VIT_10s0003g01640 – NAD(P)-binding domain-containing protein in Vitis vinifera

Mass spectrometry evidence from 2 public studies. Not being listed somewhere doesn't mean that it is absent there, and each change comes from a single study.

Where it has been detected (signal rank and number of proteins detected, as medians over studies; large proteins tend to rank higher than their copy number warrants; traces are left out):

• leaf [rank 160 of 2900 (1 study)]
• leaf (Vitis vinifera with Grapevine red blotch virus) [rank 170 of 3000 (1 study)]
• young leaf [rank 210 of 2400 (1 study)]
• young leaf (Vitis vinifera with Grapevine red blotch virus) [rank 220 of 2400 (1 study)]
• leaf petiole (Vitis vinifera with Grapevine red blotch virus) [rank 1100 of 4000 (1 study)]
• leaf petiole [rank 1200 of 3900 (1 study)]
• berry mesocarp [rank 880 of 1400 (1 study)]

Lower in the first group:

• veraison vs pre-veraison [berry mesocarp of Niagara Rosada grapevine]: 1.6-fold (n=3)
• post-veraison vs pre-veraison [berry mesocarp of Niagara Rosada grapevine]: 3.9-fold (n=3)
• post-veraison vs veraison [berry mesocarp of Niagara Rosada grapevine]: 2.2-fold (n=3)